Title: BP0776, Probable GntR-family transcriptional regulator, Bordetella pertussis

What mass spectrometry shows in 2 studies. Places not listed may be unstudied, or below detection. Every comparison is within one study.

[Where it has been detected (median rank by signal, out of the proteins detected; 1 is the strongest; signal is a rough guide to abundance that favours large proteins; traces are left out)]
• cultured cells; no. 1500 of 2300 (1 study)

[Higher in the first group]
• Bordetella pertussis Tohama I cultured in Steiner-Scholte medium | hfq deletion vs wild type, both in iron-replete medium | quantified only in hfq mutant iron-replete (n=4)

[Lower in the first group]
• Bordetella pertussis Tohama I cultured in Steiner-Scholte medium | iron-depleted vs iron-replete medium, hfq mutant | quantified only in hfq mutant iron-replete (n=4)